rplC Large ribosomal subunit protein uL3, Vibrio cholerae

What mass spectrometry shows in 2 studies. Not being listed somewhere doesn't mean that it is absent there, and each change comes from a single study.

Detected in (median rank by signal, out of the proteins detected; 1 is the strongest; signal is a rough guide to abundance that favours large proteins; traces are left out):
cultured cells	no. 72 of 2200 (1 study)

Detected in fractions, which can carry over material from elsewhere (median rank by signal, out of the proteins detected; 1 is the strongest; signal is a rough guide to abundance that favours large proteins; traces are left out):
cultured cells, membranes	no. 180 of 1700 (1 study)

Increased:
Vibrio cholerae cells; luxO and hapR double knockout vs luxO knockout: 1.6x (n=4)

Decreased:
Vibrio cholerae cells; rpoN knockout vs wild type: 1.5x (n=4)
Vibrio cholerae cells; luxO knockout vs wild type: 1.5x (n=4)